Prolyl oligopeptidase family protein (BT_0587) in Bacteroides thetaiotaomicron

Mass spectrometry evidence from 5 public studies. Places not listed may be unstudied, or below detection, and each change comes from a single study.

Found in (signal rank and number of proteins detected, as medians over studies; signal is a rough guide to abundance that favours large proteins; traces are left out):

cultured cells: no. 520 of 1900 (4 studies, 300 to 670)
cultured cells (Bacteroides thetaiotaomicron with Agathobacter rectalis): no. 650 of 2000 (1 study)

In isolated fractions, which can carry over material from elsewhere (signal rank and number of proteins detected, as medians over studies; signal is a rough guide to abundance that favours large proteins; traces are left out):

cultured cells, membranes: no. 160 of 3200 (1 study)

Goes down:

whole cells of Bacteroides thetaiotaomicron VPI-5482 | rokA (glucokinase) deletion vs wild type | 1.6-fold (n=5)